**PP_1358, Heme iron utilization protein in Pseudomonas putida**

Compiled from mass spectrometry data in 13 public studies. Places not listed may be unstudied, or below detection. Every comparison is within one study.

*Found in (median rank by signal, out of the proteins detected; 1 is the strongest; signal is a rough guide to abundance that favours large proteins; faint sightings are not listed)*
* cultured cells  #900 of 2000 (13 studies, middle half 860 to 1000)

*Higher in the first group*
* engineered Pseudomonas putida KT2440 strain 2162 cells; gacA deletion vs parent strain: 2.2x (n=4)

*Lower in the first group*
* genome-reduced Pseudomonas putida KT2440 SEM1.4 cells grown on acetate minimal medium; acetate-evolved clone vs parental strain, both grown in 100 mM acetate: 1.6x (n=4)